Title: Proteome of whole young adult Caenorhabditis elegans raised on Escherichia coli OP50 (1 to 369 of 1109)

Wild-type C. elegans were raised on peptone-free agar plates seeded with Escherichia coli OP50, the standard laboratory food bacterium. They were moved to fresh lawns at the L4 larval stage and collected as young adults 12 hours later. Whole worms were lysed and digested for shotgun proteomics. These OP50-fed worms are the reference diet in a study of how two protective Pseudomonas gut symbionts from the worm's natural microbiota change the host proteome.

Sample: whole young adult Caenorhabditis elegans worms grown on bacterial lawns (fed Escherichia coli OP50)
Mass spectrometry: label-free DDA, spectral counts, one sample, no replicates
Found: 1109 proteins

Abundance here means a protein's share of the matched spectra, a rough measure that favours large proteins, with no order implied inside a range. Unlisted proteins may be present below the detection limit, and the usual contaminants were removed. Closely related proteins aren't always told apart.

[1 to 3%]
Gene name	Description
unc-54	Myosin-4
vit-2	Vitellogenin-2

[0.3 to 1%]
Gene name	Name
act-1	Actin-1
ahcy-1	Adenosylhomocysteinase
ant-1.1	ADP/ATP translocase
atp-1	ATP synthase subunit alpha, mitochondrial
atp-2	ATP synthase subunit beta, mitochondrial
chc-1	Probable clathrin heavy chain 1
eat-6	Sodium/potassium-transporting ATPase subunit alpha
eef-1A.1	Elongation factor 1-alpha
eef-2	Elongation factor 2
fasn-1	Fatty acid synthase
fln-1	Calponin-homology (CH) domain-containing protein
hsp-1	Heat shock protein hsp-1
hsp-90	Heat shock protein 90
ifb-2	Intermediate filament protein ifb-2
ketn-1	Kettin homolog
let-805	Fibronectin type-III domain-containing protein
myo-2	Myosin-2
myo-3	Myosin-3
sca-1	Calcium-transporting ATPase
tbb-2	Tubulin beta-2 chain
tkt-1	transketolase
tsn-1	Staphylococcal nuclease domain-containing protein 1
unc-15	Paramyosin
unc-22	Twitchin
unc-52	Basement membrane proteoglycan
unc-89	Muscle M-line assembly protein unc-89
vgln-1	K Homology domain-containing protein
vha-13	V-type proton ATPase catalytic subunit A
vit-5	Vitellogenin-5
vit-6	Vitellogenin-6

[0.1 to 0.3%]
Gene	Name
aars-2	Alanine--tRNA ligase, cytoplasmic
abcf-2	ABC transporter domain-containing protein
acaa-2	3-ketoacyl-CoA thiolase, mitochondrial
acdh-1	Short/branched chain specific acyl-CoA dehydrogenase, mitochondrial
acdh-3	Short/branched chain specific acyl-CoA dehydrogenase, mitochondrial
acer-1	Acetyl-CoA hydrolase
acly-1	Probable ATP-citrate synthase
aco-1	Cytoplasmic aconitate hydratase
aco-2	Probable aconitate hydratase, mitochondrial
acs-4	long-chain-fatty-acid--CoA ligase
acs-5	Long-chain-fatty-acid--CoA ligase
act-5	Actin
adk-1	Adenosine kinase
ads-1	Alkyldihydroxyacetonephosphate synthase
alh-1	Aldehyde dehydrogenase domain-containing protein
alh-8	Probable methylmalonate-semialdehyde/malonate-semialdehyde dehydrogenase [acylating], mitochondrial
anc-1	Nuclear anchorage protein 1
argk-1	arginine kinase
asb-2	ATP synthase F(0) complex subunit B2, mitochondrial
asp-1	Aspartic protease 1
atn-1	Alpha-actinin, sarcomeric
C28H8.3	Uncharacterized helicase C28H8.3
C32F10.8	alanine transaminase
cand-1	Cullin-associated NEDD8-dissociated protein 1
car-1	Protein LSM14 homolog car-1
cct-1	T-complex protein 1 subunit alpha
cct-2	T-complex protein 1 subunit beta
cct-3	T-complex protein 1 subunit gamma
cct-4	T-complex protein 1 subunit delta
cct-5	T-complex protein 1 subunit epsilon
cct-6	T-complex protein 1 subunit zeta
cct-7	T-complex protein 1 subunit eta
cct-8	T-complex protein 1 subunit theta
cdc-48.1	Transitional endoplasmic reticulum ATPase homolog 1
CELE_F44E7.4	Insulin-degrading enzyme
CELE_F49E2.5	Nucleolar protein 16
CELE_T23E7.2	Aggrecan core protein
CELE_W08E12.7	Peptidase M24 domain-containing protein
CELE_Y37E3.17	Dimethylglycine dehydrogenase, mitochondrial
CELE_Y69A2AR.18	F-ATPase gamma subunit
cey-2	CSD domain-containing protein
cgh-1	ATP-dependent RNA helicase cgh-1
clu-1	Clustered mitochondria protein homolog
copa-1	Coatomer subunit alpha
copb-1	Coatomer subunit beta
copb-2	Probable coatomer subunit beta'
copg-1	Probable coatomer subunit gamma
crt-1	Calreticulin
csr-1	Piwi domain-containing protein
cts-1	Probable citrate synthase, mitochondrial
ctsa-2	Carboxypeptidase
dars-1	Aspartate--tRNA ligase, cytoplasmic
dhc-1	Dynein heavy chain, cytoplasmic
dhs-28	SCP2 domain-containing protein
dim-1	Disorganized muscle protein 1
dkc-1	Putative H/ACA ribonucleoprotein complex subunit 4
dld-1	Dihydrolipoyl dehydrogenase, mitochondrial
dnpp-1	Aspartyl aminopeptidase
ears-1	glutamate--tRNA ligase
ech-1.2	Trifunctional enzyme subunit alpha, mitochondrial
ech-6	Probable enoyl-CoA hydratase, mitochondrial
eef-1B.2	Probable elongation factor 1-beta/1-delta 2
eef-1G	Probable elongation factor 1-gamma
egl-45	Eukaryotic translation initiation factor 3 subunit A
eif-2gamma	protein-synthesizing GTPase
eif-3.B	Eukaryotic translation initiation factor 3 subunit B
eif-3.C	Eukaryotic translation initiation factor 3 subunit C
enol-1	Enolase
enpl-1	Endoplasmin homolog
epi-1	Laminin-like protein epi-1
erfa-3	Tr-type G domain-containing protein
erm-1	Moesin/ezrin/radixin homolog 1
F01G4.6	Phosphate carrier protein, mitochondrial
F27D4.1	Probable electron transfer flavoprotein subunit alpha, mitochondrial
F37C4.5	Protein F37C4.5
F46H5.3	Probable arginine kinase F46H5.3
fat-2	Delta(12) fatty acid desaturase fat-2
fbp-1	Fructose-1,6-bisphosphatase isozyme 2
fib-1	rRNA 2'-O-methyltransferase fibrillarin
fum-1	Probable fumarate hydratase, mitochondrial
G5EEC3	VAB-10A protein
gars-1	Glycine--tRNA ligase
gcn-1	TOG domain-containing protein
gdh-1	Glutamate dehydrogenase
gdi-1	Rab GDP dissociation inhibitor
gfi-1	ET module
glh-1	ATP-dependent RNA helicase glh-1
glp-4	Valine--tRNA ligase
gpd-1	Glyceraldehyde-3-phosphate dehydrogenase 1
gpd-2	Glyceraldehyde-3-phosphate dehydrogenase 2
gsr-1	Glutathione reductase, mitochondrial
gta-1	Probable 4-aminobutyrate aminotransferase, mitochondrial
hphd-1	Hydroxyacid-oxoacid transhydrogenase, mitochondrial
hrg-11.2	C-type LECtin
hrg-11.3	C-type LECtin
hsp-110	Heat shock protein 110
hsp-3	Heat shock 70 kDa protein C
hsp-4	Endoplasmic reticulum chaperone BiP homolog
hsp-6	Heat shock protein hsp-6
hsp-60	Chaperonin homolog Hsp-60, mitochondrial
iars-1	Isoleucine--tRNA ligase, cytoplasmic
icd-1	Transcription factor BTF3 homolog
icd-2	Nascent polypeptide-associated complex subunit alpha
icl-1	Bifunctional glyoxylate cycle protein
idh-1	Isocitrate dehydrogenase
idha-1	Probable isocitrate dehydrogenase [NAD] subunit alpha, mitochondrial
ifa-1	Intermediate filament protein ifa-1
ifb-1	Intermediate filament protein ifb-1
ifc-2	Intermediate filament protein ifc-2
iff-1	Eukaryotic translation initiation factor 5A-1
iffb-1	Eukaryotic translation initiation factor 5B
imb-3	Importin N-terminal domain-containing protein
inf-1	Eukaryotic initiation factor 4A
irg-7	Protein irg-7
irg-8	CUB_2 domain-containing protein
kars-1	Lysine--tRNA ligase
laf-1	ATP-dependent RNA helicase laf-1
lap-2	Putative aminopeptidase W07G4.4
lars-1	Leucine--tRNA ligase
lbp-6	Fatty acid-binding protein homolog 6
ldp-1	Lipid droplet localized protein
lea-1	Plant Late Embryo Abundant (LEA) related
lec-1	32 kDa beta-galactoside-binding lectin
lec-5	Galectin
lev-11	Tropomyosin isoforms a/b/d/f
lmn-1	Lamin-1
mca-3	Calcium-transporting ATPase
mdh-1	Malate dehydrogenase, cytoplasmic
mdh-2	Malate dehydrogenase, mitochondrial
mel-32	Serine hydroxymethyltransferase
mig-6	Papilin
mlc-1	Myosin regulatory light chain 1
mlc-3	Myosin, essential light chain
msra-1	peptide-methionine (S)-S-oxide reductase
mtrr-1	Methionine synthase reductase
myo-1	Myosin-1
nap-1	Nucleosome assembly protein 1-like 1
ndk-1	Nucleoside diphosphate kinase
nex-1	Annexin
nmy-1	Myosin-11
nol-56	Nucleolar protein 56
nol-58	Nop domain-containing protein
npp-12	BIG2 domain-containing protein
nra-4	Nicotinic receptor-associated protein 4
nucl-1	Nucleolin homolog 1
nuo-5	NADH-ubiquinone oxidoreductase 75 kDa subunit, mitochondrial
oatr-1	Probable ornithine aminotransferase, mitochondrial
ogdh-1	2-oxoglutarate dehydrogenase, mitochondrial
ola-1	Obg-like ATPase 1
paa-1	Probable serine/threonine-protein phosphatase PP2A regulatory subunit
pab-1	Polyadenylate-binding protein
pam-1	Puromycin-sensitive aminopeptidase
par-5	14-3-3-like protein 1
pars-1	proline--tRNA ligase
pas-1	Proteasome subunit alpha type-6
pas-5	Proteasome subunit alpha type-5
pcca-1	Propionyl-CoA carboxylase alpha chain, mitochondrial
pccb-1	Propionyl-CoA carboxylase beta chain, mitochondrial
pck-1	Phosphoenolpyruvate carboxykinase
pck-2	Phosphoenolpyruvate carboxykinase
pdhb-1	Pyruvate dehydrogenase E1 component subunit beta, mitochondrial
pdi-1	Protein disulfide-isomerase 1
pdi-2	Protein disulfide-isomerase 2
pdi-3	Protein disulfide-isomerase
pfk-1.1	ATP-dependent 6-phosphofructokinase 1
pgk-1	Probable phosphoglycerate kinase
phdh-1	D-3-phosphoglycerate dehydrogenase
plp-1	Transcriptional activator plp-1
pmt-2	Phosphoethanolamine N-methyltransferase 2
pod-2	Acetyl-CoA carboxylase
prdx-2	Peroxiredoxin prdx-2
prmt-1	Protein arginine N-methyltransferase 1
pyc-1	Pyruvate carboxylase 1
pygl-1	Alpha-1,4 glucan phosphorylase
pyk-1	Pyruvate kinase
pyr-1	Multifunctional protein pyr-1
rab-1	RAB family
rack-1	Small ribosomal subunit protein RACK1
rars-1	Probable arginine--tRNA ligase, cytoplasmic
ribo-1	Dolichyl-diphosphooligosaccharide--protein glycosyltransferase subunit 1
rpl-10a	Large ribosomal subunit protein uL1
rpl-10L	Large ribosomal subunit protein uL16
rpl-15	Large ribosomal subunit protein eL15
rpl-17	Large ribosomal subunit protein uL22
rpl-18A	Large ribosomal subunit protein eL20
rpl-3	Large ribosomal subunit protein uL3
rpl-4	Large ribosomal subunit protein uL4
rpl-5	Large ribosomal subunit protein uL18
rpl-6	Large ribosomal subunit protein eL6
rpl-7	Large ribosomal subunit protein uL30
rpl-7A	Large ribosomal subunit protein eL8
rpl-8	Large ribosomal subunit protein uL2
rpl-9	Large ribosomal subunit protein uL6
rplp-0	Large ribosomal subunit protein uL10
rpn-1	26S proteasome non-ATPase regulatory subunit 2
rpn-2	26S proteasome non-ATPase regulatory subunit 1
rps-0	Small ribosomal subunit protein uS2
rps-11	Small ribosomal subunit protein uS17
rps-14	Small ribosomal subunit protein uS11
rps-18	Small ribosomal subunit protein uS13
rps-2	Small ribosomal subunit protein uS5
rps-3	Small ribosomal subunit protein uS3
rps-3A	Small ribosomal subunit protein eS1
rps-4	Small ribosomal subunit protein eS4
rps-6	Small ribosomal subunit protein eS6
rps-8	Small ribosomal subunit protein eS8
rps-9	Small ribosomal subunit protein uS4
sams-1	Probable S-adenosylmethionine synthase 1
sars-1	Probable serine--tRNA ligase, cytoplasmic
sdha-1	Succinate dehydrogenase [ubiquinone] flavoprotein subunit, mitochondrial
snrp-200	U5 small nuclear ribonucleoprotein 200 kDa helicase
suca-1	Succinate--CoA ligase [ADP-forming] subunit beta, mitochondrial
tars-1	Threonine--tRNA ligase, cytoplasmic
tba-1	Tubulin alpha chain
tct-1	Translationally-controlled tumor protein homolog
tpi-1	Triosephosphate isomerase
tufm-1	Elongation factor Tu, mitochondrial
uba-1	E1 ubiquitin-activating enzyme
ucr-1	Cytochrome b-c1 complex subunit 1, mitochondrial
vdac-1	Probable voltage-dependent anion-selective channel
vha-11	V-type proton ATPase subunit C
vha-12	V-type proton ATPase subunit B 1
vha-15	Probable V-type proton ATPase subunit H 2
vha-8	V-type proton ATPase subunit E
vig-1	Hyaluronan/mRNA-binding protein domain-containing protein
vit-1	Vitellogenin-1
vit-4	Vitellogenin-4
vps-13a	Vacuolar protein sorting-associated protein 13
wago-1	Argonaute protein wago-1

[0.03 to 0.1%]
Gene	Description
aagr-2	P-type domain-containing protein
aagr-3	Glucosidase II subunit alpha
abce-1	ABC transporter, class E
acdh-12	Very long-chain specific acyl-CoA dehydrogenase, mitochondrial
acox-1.1	Acyl-coenzyme A oxidase acox-1.1
acs-13	Long-chain-fatty-acid--CoA ligase
adh-5	Alcohol dehydrogenase class-3
adss-1	Adenylosuccinate synthetase
aldo-2	Fructose-bisphosphate aldolase 2
alh-12	Aldehyde dehydrogenase domain-containing protein
ard-1	3-hydroxyacyl-CoA dehydrogenase type-2
arf-5	ADP-ribosylation factor
asp-4	Aspartic protease 4
atp-3	Oligomycin sensitivity conferral protein
atp-5	ATP synthase subunit d, mitochondrial
cars-1	Cysteine--tRNA ligase, cytoplasmic
CELE_T02G5.7	Acetyl-CoA C-acetyltransferase
CELE_W07E11.1	glutamate synthase (NADH)
CELE_Y47G6A.15	DUF148 domain-containing protein
cey-3	CSD domain-containing protein
clec-63	C-type LECtin
clik-1	Calponin-like protein OV9M
cpn-3	Calponin-homology (CH) domain-containing protein
cyn-3	Peptidyl-prolyl cis-trans isomerase 3
cyn-7	Peptidyl-prolyl cis-trans isomerase 7
daf-22	Non-specific lipid-transfer protein-like 2
dct-16	DAF-16/FOXO Controlled, germline Tumor affecting
dlat-1	Dihydrolipoyllysine-residue acetyltransferase component of pyruvate dehydrogenase complex, mitochondrial
dpt-1	Dipeptidyl peptidase 3
eftu-2	Tr-type G domain-containing protein
eif-2alpha	Eukaryotic translation initiation factor 2 subunit 1
eif-3.L	Eukaryotic translation initiation factor 3 subunit L
emc-1	ER membrane protein complex subunit 1
erfa-1	Eukaryotic peptide chain release factor subunit 1
etfb-1	Electron transfer flavoprotein subunit beta
F09E5.3	Putative deoxyribose-phosphate aldolase
F53E2.2	Actin-depolymerizing factor 1, isoforms a/b
fkb-6	peptidylprolyl isomerase
frm-1	Moesin/ezrin/radixin homolog 1
ftt-2	14-3-3-like protein 2
gcst-1	Aminomethyltransferase
gfm-1	Elongation factor G, mitochondrial
gldc-1	Glycine cleavage system P protein
gln-3	Glutamine synthetase
got-2.2	Aspartate aminotransferase
gsp-2	Serine/threonine-protein phosphatase PP1-beta
gspd-1	Glucose-6-phosphate 1-dehydrogenase
gtbp-1	Ras GTPase-activating protein-binding protein gtbp-1
hel-1	Spliceosome RNA helicase DDX39B homolog
his-1	Histone H4
his-41	Probable histone H2B 3
hpd-1	4-hydroxyphenylpyruvate dioxygenase
idhb-1	Probable isocitrate dehydrogenase [NAD] subunit beta, mitochondrial
kat-1	Acetyl-CoA acetyltransferase homolog, mitochondrial
lam-1	Laminin subunit beta-1
lec-2	32 kDa GBP
let-716	rRNA biogenesis protein RRP5
math-33	Ubiquitin carboxyl-terminal hydrolase 7
mca-2	Calcium-transporting ATPase
mccc-2	Probable methylcrotonoyl-CoA carboxylase beta chain, mitochondrial
msp-32	Major sperm protein 32
mua-6	Intermediate filament protein ifa-2
mup-4	Transmembrane matrix receptor MUP-4
nars-1	Asparagine--tRNA ligase, cytoplasmic
nkb-1	Sodium/potassium-transporting ATPase subunit beta-1
nmt-1	Probable glycylpeptide N-tetradecanoyltransferase
npa-1	Nematode polyprotein allergen related, post-translationnally cleaved, the diverse 14.5 kDa cleavage products bind lipids and retinol (164.6 kD) (Npa-1)
nst-1	Guanine nucleotide-binding protein-like 3 homolog
nuo-1	NADH dehydrogenase [ubiquinone] flavoprotein 1, mitochondrial
nuo-2	NADH dehydrogenase [ubiquinone] iron-sulfur protein 3, mitochondrial
ostb-1	Dolichyl-diphosphooligosaccharide--protein glycosyltransferase 48 kDa subunit
pbs-7	Proteasome subunit beta
pdha-1	Probable pyruvate dehydrogenase E1 component subunit alpha, mitochondrial
phb-1	Mitochondrial prohibitin complex protein 1
puf-12	Pumilio domain-containing protein 12
qars-1	Probable glutamine--tRNA ligase
ran-1	GTP-binding nuclear protein ran-1
ran-3	Regulator of chromosome condensation
rml-1	UTP--glucose-1-phosphate uridylyltransferase
rpl-11.2	Large ribosomal subunit protein uL5B
rpl-18	Large ribosomal subunit protein eL18
rpl-23	Large ribosomal subunit protein uL14
rpl-35A	Large ribosomal subunit protein eL33
rpn-3	26S proteasome non-ATPase regulatory subunit 3
rps-15a	Ribosomal Protein, Small subunit
rps-16	Small ribosomal subunit protein uS9
rps-17	Small ribosomal subunit protein eS17
rps-24	Small ribosomal subunit protein eS24
rps-5	Small ribosomal subunit protein uS7
rps-7	Small ribosomal subunit protein eS7
rpt-1	26S proteasome regulatory subunit 7
rsp-3	Probable splicing factor, arginine/serine-rich 3
sec-23	Protein transport protein SEC23
sec-24.1	Protein transport protein Sec24C
sec-61.a	Translocon Sec61/SecY plug domain-containing protein
spc-1	Spectrin alpha chain
T22D1.3	Inosine-5'-monophosphate dehydrogenase
tald-1	Transaldolase
tpp-2	Tripeptidyl-peptidase 2
ubq-2	Ubiquitin-ribosomal protein eL40 fusion protein
ucr-2.1	Peptidase_M16 domain-containing protein
umps-1	Uridine 5'-monophosphate synthase
unc-27	Troponin I 2
unc-78	Actin-interacting protein 1
unc-87	Protein unc-87
usp-14	Ubiquitin carboxyl-terminal hydrolase 14
vha-6	V-type proton ATPase 116 kDa subunit a 3
wdr-4	tRNA (guanine-N(7)-)-methyltransferase non-catalytic subunit

Body-wall muscle proteins and vitellogenins dominate the top of the list, including the major myosin heavy chain UNC-54, paramyosin (UNC-15), MYO-3, twitchin and kettin, together with the pharyngeal myosin MYO-2. Several vitellogenins (VIT-2, VIT-5, VIT-6) rank near the top, as expected for hermaphrodites that have just begun producing yolk for their eggs. The intestinal intermediate filament IFB-2 and adenosylhomocysteinase (AHCY-1), an enzyme of the methionine/S-adenosylmethionine cycle, are also among the more abundant proteins. The values are each protein's percentage share of the total signal, not absolute amounts.